**Pp2B-14D Serine/threonine-protein phosphatase 2B catalytic subunit 2, Drosophila melanogaster**

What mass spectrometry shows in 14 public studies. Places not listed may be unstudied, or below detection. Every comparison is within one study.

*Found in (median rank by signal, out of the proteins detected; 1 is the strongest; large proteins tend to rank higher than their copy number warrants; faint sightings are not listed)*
preblastoderm embryo extract — rank 260 of 2500 (1 study)
embryo — rank 300 of 1600 (1 study)
head — rank 550 of 4600 (4 studies, 280 to 1400)
S2R+ cells — rank 1200 of 4200 (1 study)
whole body — rank 1300 of 4900 (2 studies, 940 to 1700)
prepupa — rank 2100 of 6900 (1 study)
testis — rank 1900 of 5700 (1 study)
larva — rank 2000 of 5100 (2 studies, 1300 to 2700)

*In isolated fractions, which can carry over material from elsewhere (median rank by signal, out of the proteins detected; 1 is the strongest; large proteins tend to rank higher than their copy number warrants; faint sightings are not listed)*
L2-4 cells, cytoplasm — rank 620 of 3300 (1 study)
L2-4 cells, membranes — rank 1100 of 3900 (1 study)

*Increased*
salm knockdown vs wild type — indirect flight muscles of adult Drosophila melanogaster — 1.5x (n=2)

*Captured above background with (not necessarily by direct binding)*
Nanos-GFP pull-down vs GFP alone — anti-GFP pull-downs from ovaries of transgenic Drosophila melanogaster flies — quantified only in Nanos (n=3)

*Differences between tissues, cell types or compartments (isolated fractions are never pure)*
jump muscle vs flight muscle — Drosophila melanogaster — 1.4x higher (n=2)